## Cer 38:1

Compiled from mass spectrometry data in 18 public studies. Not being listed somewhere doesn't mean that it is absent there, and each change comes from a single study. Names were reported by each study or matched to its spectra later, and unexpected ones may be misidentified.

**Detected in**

  blood plasma (Homo sapiens)	4 studies
  duodenum (Canis lupus familiaris)	1 study
  ileum (Canis lupus familiaris)	1 study
  colon (Canis lupus familiaris)	1 study
  rectum (Canis lupus familiaris)	1 study
  urine (Homo sapiens)	1 study
  kidney (Homo sapiens)	1 study
  bronchoalveolar lavage fluid (Homo sapiens)	1 study
  K562 cells (Homo sapiens)	1 study
  liver (Homo sapiens)	1 study
  Hep3B cells (Homo sapiens)	1 study
  juvenile whole animal (Metacarcinus magister)	1 study
  cecal contents (Mus musculus)	1 study
  proximal small intestine (Mus musculus)	1 study
  peritoneal macrophages (Mus musculus)	1 study
  bone marrow-derived macrophages (Mus musculus)	1 study
  gastric antrum (Mus musculus)	1 study
  gastric corpus (Mus musculus)	1 study
  lung airways (Mus musculus)	1 study
  blood serum (Mus musculus)	1 study
  blood serum (Mus musculus with Toxoplasma gondii)	1 study

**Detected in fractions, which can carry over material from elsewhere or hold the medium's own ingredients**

  culture medium (Cricetulus griseus)	1 study
  gastric antrum, isolated glands (Mus musculus)	1 study
  gastric corpus, isolated glands (Mus musculus)	1 study

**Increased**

  1000 nM methotrexate (24 h) vs vehicle — human K562 cells — 1.9x (n=10)